# mtrf-1L – Probable peptide chain release factor 1, mitochondrial in Caenorhabditis elegans

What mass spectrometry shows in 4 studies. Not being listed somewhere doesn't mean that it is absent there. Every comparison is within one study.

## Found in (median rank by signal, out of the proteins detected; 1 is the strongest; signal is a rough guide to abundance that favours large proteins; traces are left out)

whole body [rank 3400 of 5200 (2 studies, 3300 to 3400)]
young adult [rank 3500 of 5400 (1 study)]

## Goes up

whole adult Caenorhabditis elegans worms fed E. coli HT115; ncl-1 RNAi vs control RNAi at adult day 6: 1.6x (n=5)